Proteome of uninfected human CuFi-5 airway epithelial cells under low calcium [1-458 of 3671]

CuFi-5 is an immortalized human bronchial epithelial cell line derived from cystic fibrosis airway and homozygous for the CFTR ΔF508 mutation. These cells were grown without bacteria under the study's low-calcium condition, which is commonly used to limit the formation of cell–cell junctions in epithelial cultures. They serve as the host baseline for infection experiments with Pseudomonas aeruginosa.

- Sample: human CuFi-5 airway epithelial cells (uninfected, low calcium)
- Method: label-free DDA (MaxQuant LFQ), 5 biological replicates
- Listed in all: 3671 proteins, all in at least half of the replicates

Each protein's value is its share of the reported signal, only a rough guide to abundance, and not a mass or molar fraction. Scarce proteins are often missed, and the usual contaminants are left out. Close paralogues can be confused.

1. Actin, cytoplasmic 1 (ACTB); 4.8%
2. Histone H2B type 1-L (H2BC13/H2BC14/H2BC15/…); 3.7%
3. Histone H4 (H4C1); 3.4%
4. Histone H2A type 1-J (H2AC14/H2AC12/H2AJ/…); 3.3%
5. Vimentin (VIM); 2%
6. Histone H3.2 (H3C15); 1.5%
7. Nucleophosmin (NPM1); 1.4%
8. Keratin, type I cytoskeletal 19 (KRT19); 1.3%
9. Keratin, type II cytoskeletal 7 (KRT7); 1.1%
10. Annexin A2 (ANXA2); 0.89%
11. Galectin-1 (LGALS1); 0.85%
12. Ubiquitin-ribosomal protein eS31 fusion protein (RPS27A); 0.81%
13. Glyceraldehyde-3-phosphate dehydrogenase (GAPDH); 0.64%
14. Histone H2B type 2-E (H2BC21/H2BC3/H2BC17/…); 0.62%
15. Histone H1.4 (H1-4); 0.6%
16. Elongation factor 1-alpha 1 (EEF1A1/EEF1A1P5); 0.59%
17. Heterogeneous nuclear ribonucleoproteins A2/B1 (HNRNPA2B1); 0.51%
18. 60 kDa heat shock protein, mitochondrial (HSPD1); 0.41%
19. Probable ATP-dependent RNA helicase DDX17 (DDX17); 0.38%
20. Heterogeneous nuclear ribonucleoprotein A1 (HNRNPA1); 0.38%
21. Prelamin-A/C (LMNA); 0.37%
22. Leucine--tRNA ligase, cytoplasmic (LARS1); 0.35%
23. Histone H1.5 (H1-5); 0.34%
24. Endoplasmin (HSP90B1); 0.34%
25. Endoplasmic reticulum chaperone BiP (HSPA5); 0.33%
26. Protein S100-A2 (S100A2); 0.33%
27. Tubulin alpha-1C chain (TUBA1C); 0.32%
28. Keratin, type I cytoskeletal 18 (KRT18); 0.31%
29. Heat shock protein HSP 90-beta (HSP90AB1); 0.3%
30. Tubulin beta-4B chain (TUBB4B); 0.3%
31. Histone H3-7 (H3-7); 0.29%
32. Pyruvate kinase PKM (PKM); 0.29%
33. Alpha-enolase (ENO1); 0.28%
34. Heterogeneous nuclear ribonucleoprotein C (HNRNPC); 0.26%
35. Heterogeneous nuclear ribonucleoprotein U (HNRNPU); 0.26%
36. Non-selective voltage-gated ion channel VDAC1 (VDAC1); 0.26%
37. ADP/ATP translocase 3 (SLC25A6); 0.25%
38. L-lactate dehydrogenase A chain (LDHA); 0.25%
39. Calreticulin (CALR); 0.25%
40. Exportin-2 (CSE1L); 0.24%
41. ATP synthase F(1) complex subunit beta, mitochondrial (ATP5F1B); 0.24%
42. Protein S100-A10 (S100A10); 0.23%
43. Electrogenic aspartate/glutamate antiporter SLC25A12, mitochondrial (SLC25A12); 0.23%
44. Calnexin (CANX); 0.23%
45. 14-3-3 protein epsilon (YWHAE); 0.23%
46. Profilin-1 (PFN1); 0.22%
47. Heat shock cognate 71 kDa protein (HSPA8); 0.22%
48. Stress-70 protein, mitochondrial (HSPA9); 0.21%
49. 10 kDa heat shock protein, mitochondrial (HSPE1); 0.21%
50. Aminopeptidase N (ANPEP); 0.2%
51. Neuroblast differentiation-associated protein AHNAK (AHNAK); 0.2%
52. CD59 glycoprotein (CD59); 0.2%
53. Peptidyl-prolyl cis-trans isomerase B (PPIB); 0.2%
54. Thymosin beta-10 (TMSB10); 0.2%
55. Protein disulfide-isomerase A3 (PDIA3); 0.2%
56. ATP synthase F(1) complex subunit alpha, mitochondrial (ATP5F1A); 0.19%
57. Heterogeneous nuclear ribonucleoprotein A/B (HNRNPAB); 0.19%
58. Protein disulfide-isomerase (P4HB); 0.19%
59. Serpin H1 (SERPINH1); 0.18%
60. Fibronectin (FN1); 0.18%
61. Malate dehydrogenase, mitochondrial (MDH2); 0.18%
62. Peptidyl-prolyl cis-trans isomerase A (PPIA); 0.18%
63. Tubulin beta chain (TUBB); 0.18%
64. Plectin (PLEC); 0.18%
65. Caveolin-1 (CAV1); 0.18%
66. Keratin, type II cytoskeletal 8 (KRT8); 0.17%
67. Solute carrier family 25 member 3 (SLC25A3); 0.16%
68. Reticulon-4 (RTN4); 0.16%
69. Splicing factor, proline- and glutamine-rich (SFPQ); 0.16%
70. Calmodulin-3 (CALM3/CALM2/CALM1); 0.16%
71. Large ribosomal subunit protein uL14 (RPL23); 0.16%
72. Heterogeneous nuclear ribonucleoprotein A3 (HNRNPA3); 0.16%
73. Heterogeneous nuclear ribonucleoprotein D0 (HNRNPD); 0.16%
74. Tubulin alpha-1B chain (TUBA1B); 0.15%
75. Core histone macro-H2A.1 (MACROH2A1); 0.15%
76. Heterogeneous nuclear ribonucleoprotein M (HNRNPM); 0.15%
77. Unconventional myosin-Ic (MYO1C); 0.15%
78. Heterogeneous nuclear ribonucleoprotein K (HNRNPK); 0.15%
79. Microsomal glutathione S-transferase 1 (MGST1); 0.15%
80. Filamin-B (FLNB); 0.15%
81. Thymosin beta-4 (TMSB4X); 0.15%
82. Ras-related protein Rab-6A (RAB6A); 0.15%
83. Probable ATP-dependent RNA helicase DDX5 (DDX5); 0.15%
84. Non-selective voltage-gated ion channel VDAC2 (VDAC2); 0.15%
85. Fructose-bisphosphate aldolase A (ALDOA); 0.14%
86. Complement component 1 Q subcomponent-binding protein, mitochondrial (C1QBP); 0.14%
87. Prohibitin-2 (PHB2); 0.14%
88. NADH dehydrogenase [ubiquinone] 1 alpha subcomplex assembly factor 2 (NDUFAF2); 0.14%
89. RNA-binding motif protein, X chromosome (RBMX); 0.14%
90. Endoplasmic reticulum resident protein 29 (ERP29); 0.14%
91. Ras-related protein Rab-1B (RAB1B); 0.13%
92. Protein disulfide-isomerase A6 (PDIA6); 0.13%
93. Heterogeneous nuclear ribonucleoprotein H (HNRNPH1); 0.13%
94. Histone H2A.V (H2AZ2/H2AZ1); 0.13%
95. Leucine-rich repeat-containing protein 59 (LRRC59); 0.13%
96. Caveolae-associated protein 1 (CAVIN1); 0.13%
97. Large ribosomal subunit protein P2 (RPLP2); 0.13%
98. Large ribosomal subunit protein eL6 (RPL6); 0.13%
99. Nucleolin (NCL); 0.12%
100. Enhancer of rudimentary homolog (ERH); 0.12%
101. Large ribosomal subunit protein eL30 (RPL30); 0.12%
102. CD44 antigen (CD44); 0.12%
103. ADP/ATP translocase 2 (SLC25A5); 0.12%
104. Large ribosomal subunit protein uL2 (RPL8); 0.12%
105. 14-3-3 protein beta/alpha (YWHAB); 0.12%
106. Large ribosomal subunit protein uL30 (RPL7); 0.12%
107. Large ribosomal subunit protein uL4 (RPL4); 0.12%
108. Nuclear mitotic apparatus protein 1 (NUMA1); 0.12%
109. Large ribosomal subunit protein uL10 (RPLP0/RPLP0P6); 0.12%
110. Glutathione S-transferase P (GSTP1); 0.12%
111. Transforming growth factor-beta-induced protein ig-h3 (TGFBI); 0.12%
112. Squalene synthase (FDFT1); 0.11%
113. 14-3-3 protein zeta/delta (YWHAZ); 0.11%
114. Nucleoside diphosphate kinase B (NME2); 0.11%
115. Myosin light polypeptide 6 (MYL6); 0.11%
116. Staphylococcal nuclease domain-containing protein 1 (SND1); 0.11%
117. Phosphoglycerate kinase 1 (PGK1); 0.11%
118. Triosephosphate isomerase (TPI1); 0.11%
119. NPC intracellular cholesterol transporter 2 (NPC2); 0.11%
120. Sodium/potassium-transporting ATPase subunit alpha-1 (ATP1A1); 0.11%
121. Single-stranded DNA-binding protein, mitochondrial (SSBP1); 0.11%
122. Cofilin-1 (CFL1); 0.11%
123. Neutral alpha-glucosidase AB (GANAB); 0.11%
124. Microtubule-actin cross-linking factor 1, isoforms 1/2/3/4/5 (MACF1); 0.11%
125. Large ribosomal subunit protein eL21 (RPL21); 0.11%
126. Cathepsin B (CTSB); 0.11%
127. Elongation factor Tu, mitochondrial (TUFM); 0.11%
128. Aspartate aminotransferase, mitochondrial (GOT2); 0.1%
129. Non-POU domain-containing octamer-binding protein (NONO); 0.1%
130. Thioredoxin (TXN); 0.1%
131. Glucosidase 2 subunit beta (PRKCSH); 0.1%
132. 3-beta-hydroxysteroid-Delta(8),Delta(7)-isomerase (EBP); 0.1%
133. Cytochrome c oxidase subunit 2 (MT-CO2); 0.1%
134. Amino acid transporter heavy chain SLC3A2 (SLC3A2); 0.1%
135. Large ribosomal subunit protein P1 (RPLP1); 0.1%
136. Small ribosomal subunit protein uS11 (RPS14); 0.1%
137. Prohibitin 1 (PHB1); 0.1%
138. Polypyrimidine tract-binding protein 1 (PTBP1); 0.1%
139. Large ribosomal subunit protein uL15 (RPL27A); 0.099%
140. Lysosome-associated membrane glycoprotein 1 (LAMP1); 0.099%
141. Large ribosomal subunit protein eL22 (RPL22); 0.099%
142. Protein disulfide-isomerase A4 (PDIA4); 0.098%
143. Large ribosomal subunit protein eL13 (RPL13); 0.097%
144. Eukaryotic initiation factor 4A-I (EIF4A1); 0.096%
145. L-lactate dehydrogenase B chain (LDHB); 0.096%
146. Small ribosomal subunit protein uS2 (RPSA/RPSA2); 0.096%
147. Large ribosomal subunit protein uL11 (RPL12); 0.096%
148. Heat shock protein HSP 90-alpha (HSP90AA1); 0.095%
149. Laminin subunit gamma-2 (LAMC2); 0.095%
150. Guanine nucleotide-binding protein G(I)/G(S)/G(T) subunit beta-1 (GNB1); 0.095%
151. Sulfide:quinone oxidoreductase, mitochondrial (SQOR); 0.093%
152. Large ribosomal subunit protein eL31 (RPL31); 0.093%
153. Heterogeneous nuclear ribonucleoprotein L (HNRNPL); 0.093%
154. Large ribosomal subunit protein eL19 (RPL19); 0.092%
155. RNA-binding protein FUS (FUS); 0.092%
156. Nuclear pore complex protein Nup205 (NUP205); 0.091%
157. Peroxiredoxin-1 (PRDX1); 0.09%
158. Elongation factor 1-gamma (EEF1G); 0.09%
159. GTP-binding nuclear protein Ran (RAN); 0.09%
160. Large ribosomal subunit protein eL8 (RPL7A); 0.09%
161. Large ribosomal subunit protein eL18 (RPL18); 0.09%
162. Dolichyl-diphosphooligosaccharide--protein glycosyltransferase subunit 2 (RPN2); 0.088%
163. Transgelin-2 (TAGLN2); 0.087%
164. Small ribosomal subunit protein eS27 (RPS27); 0.087%
165. Dolichyl-diphosphooligosaccharide--protein glycosyltransferase subunit 1 (RPN1); 0.087%
166. HCG1811249, isoform CRA_e (LAMA3); 0.087%
167. Ribosome-binding protein 1 (RRBP1); 0.086%
168. Lamin-B1 (LMNB1); 0.086%
169. Matrin-3 (MATR3); 0.086%
170. Myosin-9 (MYH9); 0.086%
171. Guanine nucleotide-binding protein G(i) subunit alpha-2 (GNAI2); 0.086%
172. Brain acid soluble protein 1 (BASP1); 0.086%
173. Transmembrane emp24 domain-containing protein 10 (TMED10); 0.086%
174. Small ribosomal subunit protein eS1 (RPS3A); 0.085%
175. Large ribosomal subunit protein uL5 (RPL11); 0.084%
176. Chloride intracellular channel protein 1 (CLIC1); 0.084%
177. Myristoylated alanine-rich C-kinase substrate (MARCKS); 0.084%
178. Thioredoxin-dependent peroxide reductase, mitochondrial (PRDX3); 0.082%
179. 7-dehydrocholesterol reductase (DHCR7); 0.082%
180. Basigin (BSG); 0.081%
181. Protein AHNAK2 (AHNAK2); 0.081%
182. CD63 antigen (CD63); 0.081%
183. Small nuclear ribonucleoprotein E (SNRPE); 0.081%
184. Large ribosomal subunit protein uL23 (RPL23A); 0.081%
185. Large ribosomal subunit protein uL29 (RPL35); 0.081%
186. Citrate synthase, mitochondrial (CS); 0.08%
187. Cytoskeleton-associated protein 4 (CKAP4); 0.08%
188. Large ribosomal subunit protein eL14 (RPL14); 0.08%
189. Large ribosomal subunit protein eL27 (RPL27); 0.08%
190. Caveolae-associated protein 2 (CAVIN2); 0.079%
191. Heat shock protein beta-1 (HSPB1); 0.079%
192. Small ribosomal subunit protein uS9 (RPS16); 0.079%
193. Ubiquitin carboxyl-terminal hydrolase 7 (USP7); 0.079%
194. Large neutral amino acids transporter small subunit 1 (SLC7A5); 0.079%
195. Alpha-actinin-1 (ACTN1); 0.079%
196. Barrier-to-autointegration factor (BANF1); 0.078%
197. Heterogeneous nuclear ribonucleoprotein A0 (HNRNPA0); 0.078%
198. T-complex protein 1 subunit alpha (TCP1); 0.077%
199. Ras-related protein Rab-11B (RAB11B); 0.076%
200. Eukaryotic initiation factor 4A-III (EIF4A3); 0.076%
201. Serine/arginine-rich splicing factor 3 (SRSF3); 0.076%
202. Transketolase (TKT); 0.076%
203. Large ribosomal subunit protein uL13 (RPL13A/RPL13AP3); 0.076%
204. Heterogeneous nuclear ribonucleoprotein R (HNRNPR); 0.075%
205. Large ribosomal subunit protein eL15 (RPL15); 0.075%
206. THO complex subunit 4 (ALYREF); 0.075%
207. B-cell receptor-associated protein 31 (BCAP31); 0.075%
208. Small ribosomal subunit protein eS6 (RPS6); 0.075%
209. Large ribosomal subunit protein uL3 (RPL3); 0.075%
210. 14-3-3 protein sigma (SFN); 0.074%
211. Laminin subunit beta-3 (LAMB3); 0.074%
212. Ras-related protein Rab-7a (RAB7A); 0.074%
213. Calumenin (CALU); 0.073%
214. Filamin-A (FLNA); 0.073%
215. Protein S100-A16 (S100A16); 0.073%
216. Y-box-binding protein 1 (YBX1); 0.073%
217. Dolichyl-diphosphooligosaccharide--protein glycosyltransferase 48 kDa subunit (DDOST); 0.073%
218. Small nuclear ribonucleoprotein Sm D3 (SNRPD3); 0.073%
219. Small ribosomal subunit protein uS15 (RPS13); 0.072%
220. Elongation factor 2 (EEF2); 0.072%
221. Large ribosomal subunit protein eL24 (RPL24); 0.072%
222. Spliceosome RNA helicase DDX39B (DDX39B); 0.071%
223. Protein transport protein Sec61 subunit beta (SEC61B); 0.071%
224. Protein S100-A11 (S100A11); 0.071%
225. Phosphoglycerate mutase 1 (PGAM1); 0.071%
226. Monocarboxylate transporter 4 (SLC16A3); 0.071%
227. Receptor expression-enhancing protein 5 (REEP5); 0.071%
228. Large ribosomal subunit protein eL28 (RPL28); 0.071%
229. Thyroid receptor-interacting protein 11 (TRIP11); 0.071%
230. Cytochrome c oxidase subunit 4 isoform 1, mitochondrial (COX4I1); 0.071%
231. Protein S100-A6 (S100A6); 0.071%, detected in 3 of 5
232. Lysosome-associated membrane glycoprotein 2 (LAMP2); 0.07%
233. Large ribosomal subunit protein uL24 (RPL26/RPL26L1); 0.07%
234. Small ribosomal subunit protein uS8 (RPS15A); 0.069%
235. Sarcoplasmic/endoplasmic reticulum calcium ATPase 2 (ATP2A2); 0.069%
236. Large ribosomal subunit protein uL1 (RPL10A); 0.069%
237. Trifunctional enzyme subunit alpha, mitochondrial (HADHA); 0.069%
238. Small ribosomal subunit protein eS7 (RPS7); 0.069%
239. Superoxide dismutase [Mn], mitochondrial (SOD2); 0.068%
240. Poly(rC)-binding protein 2 (PCBP2); 0.068%
241. Procollagen-lysine,2-oxoglutarate 5-dioxygenase 2 (PLOD2); 0.068%
242. Annexin A1 (ANXA1); 0.068%
243. High mobility group protein HMG-I/HMG-Y (HMGA1); 0.068%
244. Cathepsin D (CTSD); 0.068%
245. Thrombospondin-1 (THBS1); 0.067%
246. ADP-ribosylation factor 1 (ARF1/ARF3); 0.067%
247. Tubulin alpha-1A chain (TUBA1A/TUBA3D/TUBA3C/…); 0.067%
248. Transforming protein RhoA (RHOA); 0.067%
249. Interleukin enhancer-binding factor 2 (ILF2); 0.067%
250. ATP-dependent RNA helicase A (DHX9); 0.067%
251. ATP synthase F(1) complex subunit delta, mitochondrial (ATP5F1D); 0.066%
252. Moesin (MSN); 0.066%
253. RNA-binding protein Raly (RALY); 0.066%
254. Large ribosomal subunit protein eL33 (RPL35A); 0.066%
255. Transmembrane emp24 domain-containing protein 9 (TMED9); 0.065%
256. Transitional endoplasmic reticulum ATPase (VCP); 0.065%
257. Small ribosomal subunit protein eS8 (RPS8); 0.065%
258. Drebrin (DBN1); 0.065%
259. Large ribosomal subunit protein eL20 (RPL18A); 0.065%
260. Small ribosomal subunit protein eS25 (RPS25); 0.065%
261. Fatty acid CoA ligase Acsl3 (ACSL3); 0.065%
262. Histone H1.2 (H1-2); 0.064%
263. Small nuclear ribonucleoprotein Sm D1 (SNRPD1); 0.064%
264. High mobility group protein B1 (HMGB1); 0.064%
265. Thioredoxin domain-containing protein 5 (TXNDC5); 0.064%
266. Serine/arginine-rich splicing factor 7 (SRSF7); 0.064%
267. Small ribosomal subunit protein eS4, X isoform (RPS4X); 0.064%
268. Cytochrome c oxidase subunit 5B, mitochondrial (COX5B); 0.063%
269. Ras-related protein Rab-3D (RAB3D); 0.063%
270. KH domain-containing, RNA-binding, signal transduction-associated protein 1 (KHDRBS1); 0.063%
271. Integrin beta-1 (ITGB1); 0.063%
272. Vesicle-associated membrane protein-associated protein A (VAPA); 0.062%
273. Serine/arginine-rich splicing factor 6 (SRSF6); 0.062%
274. Small ribosomal subunit protein uS10 (RPS20); 0.062%
275. Hypoxia up-regulated protein 1 (HYOU1); 0.062%
276. Poly(rC)-binding protein 1 (PCBP1); 0.061%
277. Small ribosomal subunit protein uS5 (RPS2); 0.061%
278. ATP synthase peripheral stalk subunit OSCP, mitochondrial (ATP5PO); 0.061%
279. ATP synthase peripheral stalk subunit b, mitochondrial (ATP5PB); 0.06%
280. Large ribosomal subunit protein uL6 (RPL9); 0.06%
281. Dipeptidyl peptidase 1 (CTSC); 0.06%
282. Tropomyosin 3 (TPM3); 0.06%
283. 14-3-3 protein theta (YWHAQ); 0.06%
284. Small ribosomal subunit protein uS3 (RPS3); 0.059%
285. Nucleolar RNA helicase 2 (DDX21); 0.059%
286. Pre-mRNA-processing factor 19 (PRPF19); 0.059%
287. Fascin (FSCN1); 0.059%
288. Interleukin enhancer-binding factor 3 (ILF3); 0.059%
289. Integrin beta-6 (ITGB6); 0.058%
290. Ras-related protein Rap-1b (RAP1B/RAP1BL); 0.058%
291. Protein transport protein Sec61 subunit alpha isoform 1 (SEC61A1); 0.058%
292. Cytochrome c oxidase subunit 5A, mitochondrial (COX5A); 0.058%
293. Peroxiredoxin-5, mitochondrial (PRDX5); 0.058%
294. Small ribosomal subunit protein uS13 (RPS18); 0.057%
295. Small ribosomal subunit protein eS19 (RPS19); 0.057%
296. Metallothionein-2 (MT2A/MT1G); 0.057%
297. OCIA domain-containing protein 2 (OCIAD2); 0.057%
298. Ras-related protein Rab-5C (RAB5C); 0.057%
299. DNA topoisomerase 1 (TOP1); 0.056%
300. Small ribosomal subunit protein uS17 (RPS11); 0.056%
301. Serine hydroxymethyltransferase, mitochondrial (SHMT2); 0.056%
302. Small ribosomal subunit protein uS4 (RPS9); 0.056%
303. Heterogeneous nuclear ribonucleoprotein F (HNRNPF); 0.056%
304. Creatine kinase U-type, mitochondrial (CKMT1A); 0.056%
305. Quinone oxidoreductase (CRYZ); 0.055%
306. Small ribosomal subunit protein uS12 (RPS23); 0.055%
307. Elongation factor 1-delta (EEF1D); 0.055%
308. ERO1-like protein alpha (ERO1A); 0.055%
309. Acyl-CoA 6-desaturase (FADS2); 0.054%
310. Histone H2A type 1-A (H2AC1/H2AX); 0.054%
311. NADH-cytochrome b5 reductase 3 (CYB5R3); 0.054%
312. Delta(24)-sterol reductase (DHCR24); 0.054%
313. Succinate--CoA ligase [GDP-forming] subunit beta, mitochondrial (SUCLG2); 0.054%
314. Inhibitor of nuclear factor kappa-B kinase-interacting protein (IKBIP); 0.054%
315. Cytochrome b-c1 complex subunit 2, mitochondrial (UQCRC2); 0.054%
316. Signal peptide peptidase (HM13); 0.053%
317. ATP synthase F(1) complex subunit gamma, mitochondrial (ATP5F1C); 0.053%
318. Hexokinase-1 (HK1); 0.053%
319. Small ribosomal subunit protein RACK1 (RACK1); 0.053%
320. Tissue factor (F3); 0.052%
321. Protein DEK (DEK); 0.052%
322. Clathrin heavy chain 1 (CLTC); 0.052%
323. ATP synthase F(0) complex subunit k, mitochondrial (ATP5MK); 0.052%
324. Ribosomal L1 domain-containing protein 1 (RSL1D1); 0.052%
325. Heterogeneous nuclear ribonucleoprotein H3 (HNRNPH3); 0.052%
326. rRNA 2'-O-methyltransferase fibrillarin (FBL); 0.052%
327. Cytochrome b5 type B (CYB5B); 0.052%
328. ATP synthase peripheral stalk subunit d, mitochondrial (ATP5PD); 0.051%
329. Elongation factor 1-beta (EEF1B2); 0.051%
330. Annexin A5 (ANXA5); 0.051%
331. Regulation of nuclear pre-mRNA domain-containing protein 2 (RPRD2); 0.051%
332. Cytochrome c (CYCS); 0.051%
333. ATP synthase F(0) complex subunit g, mitochondrial (ATP5MG); 0.051%
334. Ornithine aminotransferase, mitochondrial (OAT); 0.051%
335. Endoplasmic reticulum resident protein 44 (ERP44); 0.051%
336. Large ribosomal subunit protein uL18 (RPL5); 0.05%
337. Transmembrane protein 33 (TMEM33); 0.05%
338. Ribosomal protein eL42-like (RPL36AL/RPL36A); 0.05%
339. Transcription intermediary factor 1-beta (TRIM28); 0.05%
340. Small ribosomal subunit protein eS10 (RPS10); 0.05%
341. Heterogeneous nuclear ribonucleoprotein D-like (HNRNPDL); 0.05%
342. Translocon-associated protein subunit alpha (SSR1); 0.049%
343. Serpin B5 (SERPINB5); 0.049%
344. Non-selective voltage-gated ion channel VDAC3 (VDAC3); 0.049%
345. Eukaryotic translation initiation factor 5A-1 (EIF5A/EIF5AL1); 0.049%
346. SH3 domain-binding glutamic acid-rich-like protein 3 (SH3BGRL3); 0.049%
347. Large ribosomal subunit protein uL22 (RPL17); 0.049%
348. Ubiquitin carboxyl-terminal hydrolase isozyme L1 (UCHL1); 0.049%
349. Transmembrane emp24 domain-containing protein 2 (TMED2); 0.049%
350. Large ribosomal subunit protein eL34 (RPL34); 0.048%
351. Arginine--tRNA ligase, cytoplasmic (RARS1); 0.048%
352. Fumarate hydratase, mitochondrial (FH); 0.048%
353. Ras-related C3 botulinum toxin substrate 1 (RAC1); 0.048%
354. NHP2-like protein 1 (SNU13); 0.048%
355. Adipocyte plasma membrane-associated protein (APMAP); 0.048%
356. ATP-dependent RNA helicase DHX30 (DHX30); 0.048%
357. Zinc finger CCCH-type antiviral protein 1 (ZC3HAV1); 0.048%
358. Small ribosomal subunit protein eS24 (RPS24); 0.047%
359. Small nuclear ribonucleoprotein Sm D2 (SNRPD2); 0.047%
360. Cathepsin Z (CTSZ); 0.047%
361. Polyadenylate-binding protein 1 (PABPC1); 0.047%
362. Histone-binding protein RBBP4 (RBBP4); 0.047%
363. DNA-dependent protein kinase catalytic subunit (PRKDC); 0.047%
364. Oligosaccharyltransferase complex subunit OSTC (OSTC); 0.047%
365. Myosin regulatory light chain 12A (MYL12A/MYL12B/MYL9); 0.047%
366. Translocon-associated protein subunit delta (SSR4); 0.047%
367. Pescadillo homolog (PES1); 0.047%
368. Eukaryotic translation initiation factor 6 (EIF6); 0.047%
369. Sideroflexin-1 (SFXN1); 0.046%
370. Myeloid-derived growth factor (MYDGF); 0.046%
371. Macrophage migration inhibitory factor (MIF); 0.046%, detected in 4 of 5
372. Translocator protein (TSPO); 0.046%
373. Small ribosomal subunit protein eS12 (RPS12); 0.046%
374. Prolyl 4-hydroxylase subunit alpha-2 (P4HA2); 0.046%
375. Peptidyl-prolyl cis-trans isomerase FKBP1A (FKBP1A); 0.046%
376. Prothymosin alpha (PTMA); 0.046%
377. Alpha-actinin-4 (ACTN4); 0.046%
378. Adenylyl cyclase-associated protein 1 (CAP1); 0.046%
379. Ras-related protein Rab-10 (RAB10); 0.046%
380. Fatty acid synthase (FASN); 0.045%
381. Serine/arginine-rich splicing factor 1 (SRSF1); 0.045%
382. Adenylate kinase 2, mitochondrial (AK2); 0.045%
383. Small ribosomal subunit protein eS28 (RPS28); 0.045%
384. Beta-2-microglobulin (B2M); 0.045%
385. Mitochondrial 2-oxoglutarate/malate carrier protein (SLC25A11); 0.045%
386. 26S proteasome non-ATPase regulatory subunit 11 (PSMD11); 0.045%
387. ATP-dependent Clp protease proteolytic subunit, mitochondrial (CLPP); 0.045%
388. Small ribosomal subunit protein uS7 (RPS5); 0.045%
389. RNA-binding protein 3 (RBM3); 0.044%
390. X-ray repair cross-complementing protein 5 (XRCC5); 0.044%
391. U1 small nuclear ribonucleoprotein A (SNRPA); 0.044%
392. Membrane-associated progesterone receptor component 1 (PGRMC1); 0.044%
393. Aspartyl/asparaginyl beta-hydroxylase (ASPH); 0.044%
394. Lamina-associated polypeptide 2, isoform alpha (TMPO); 0.044%
395. Stomatin (STOM); 0.044%
396. Cytochrome b-c1 complex subunit 1, mitochondrial (UQCRC1); 0.044%
397. Tyrosine-protein phosphatase non-receptor type 1 (PTPN1); 0.044%
398. LIM domain and actin-binding protein 1 (LIMA1); 0.044%
399. Gamma-interferon-inducible protein 16 (IFI16); 0.043%
400. Very-long-chain 3-oxoacyl-CoA reductase (HSD17B12); 0.043%
401. T-complex protein 1 subunit beta (CCT2); 0.043%
402. Hydroxymethylglutaryl-CoA synthase, cytoplasmic (HMGCS1); 0.043%
403. Fructose-bisphosphate aldolase C (ALDOC); 0.043%
404. Ubiquitin-like FUBI-ribosomal protein eS30 fusion protein (FAU); 0.043%
405. Peroxiredoxin-4 (PRDX4); 0.043%
406. Nucleolar and coiled-body phosphoprotein 1 (NOLC1); 0.042%
407. X-ray repair cross-complementing protein 6 (XRCC6); 0.042%
408. T-complex protein 1 subunit zeta (CCT6A); 0.042%
409. T-complex protein 1 subunit gamma (CCT3); 0.042%
410. HLA class I histocompatibility antigen, A alpha chain (HLA-A); 0.042%
411. Leucine-rich PPR motif-containing protein, mitochondrial (LRPPRC); 0.041%
412. Heat shock 70 kDa protein 1B (HSPA1B/HSPA1A); 0.041%
413. Non-histone chromosomal protein HMG-14 (HMGN1); 0.041%
414. Importin subunit beta-1 (KPNB1); 0.041%
415. Small nuclear ribonucleoprotein-associated proteins B and B' (SNRPB/SNRPN); 0.04%
416. Small ribosomal subunit protein eS26 (RPS26); 0.04%
417. 3-hydroxyacyl-CoA dehydrogenase type-2 (HSD17B10); 0.04%
418. Developmentally-regulated GTP-binding protein 1 (DRG1); 0.04%
419. Ras GTPase-activating protein-binding protein 1 (G3BP1); 0.04%
420. Cytochrome c oxidase subunit NDUFA4 (NDUFA4); 0.04%
421. Succinate dehydrogenase [ubiquinone] flavoprotein subunit, mitochondrial (SDHA); 0.04%
422. Vesicle-associated membrane protein-associated protein B/C (VAPB); 0.04%
423. Trifunctional enzyme subunit beta, mitochondrial (HADHB); 0.04%
424. Methylsterol monooxygenase 1 (MSMO1); 0.04%
425. Nucleosome assembly protein 1-like 1 (NAP1L1); 0.04%
426. Peroxisomal multifunctional enzyme type 2 (HSD17B4); 0.039%
427. Ubiquitin-like protein ISG15 (ISG15); 0.039%
428. Proteasome subunit beta type-2 (PSMB2); 0.039%
429. Translocon-associated protein subunit gamma (SSR3); 0.039%
430. ATP synthase F(0) complex subunit a (MT-ATP6); 0.039%, detected in 4 of 5
431. ATP synthase peripheral stalk subunit F6, mitochondrial (ATP5PF); 0.039%
432. Procollagen galactosyltransferase 1 (COLGALT1); 0.039%
433. T-complex protein 1 subunit theta (CCT8); 0.039%
434. Stomatin-like protein 2, mitochondrial (STOML2); 0.039%
435. Sodium/potassium-transporting ATPase subunit beta-3 (ATP1B3); 0.039%
436. Proliferation marker protein Ki-67 (MKI67); 0.039%
437. Heterogeneous nuclear ribonucleoprotein Q (SYNCRIP); 0.039%
438. Glutamate dehydrogenase 1, mitochondrial (GLUD1); 0.039%
439. Erlin-2 (ERLIN2); 0.039%
440. Septin-7 (SEPTIN7); 0.039%
441. Serine/threonine-protein phosphatase PP1-alpha catalytic subunit (PPP1CA); 0.038%
442. Dolichyl-diphosphooligosaccharide--protein glycosyltransferase subunit STT3A (STT3A); 0.038%
443. ELAV-like protein 1 (ELAVL1); 0.038%
444. Farnesyl pyrophosphate synthase (FDPS); 0.038%
445. Heat shock protein 75 kDa, mitochondrial (TRAP1); 0.038%
446. Transferrin receptor protein 1 (TFRC); 0.038%
447. Enoyl-CoA hydratase, mitochondrial (ECHS1); 0.038%
448. Lamin-B2 (LMNB2); 0.038%
449. Aldo-keto reductase family 1 member B1 (AKR1B1); 0.038%
450. Mesencephalic astrocyte-derived neurotrophic factor (MANF); 0.038%
451. F-actin-capping protein subunit alpha-1 (CAPZA1); 0.038%
452. Alpha-aminoadipic semialdehyde dehydrogenase (ALDH7A1); 0.038%
453. SRSF protein kinase 1 (SRPK1); 0.038%
454. Transformer-2 protein homolog beta (TRA2B); 0.038%
455. Mitochondrial dicarboxylate carrier (B4DLN1); 0.037%
456. Tropomyosin alpha-4 chain (TPM4); 0.037%
457. Catenin alpha-1 (CTNNA1); 0.037%
458. Protein ERGIC-53 (LMAN1); 0.037%

Cytoplasmic actin, core histones and vimentin lead the list. The simple-epithelium keratins 7, 19 and 18 sit alongside annexin A2 and S100A2, in keeping with an airway epithelial origin.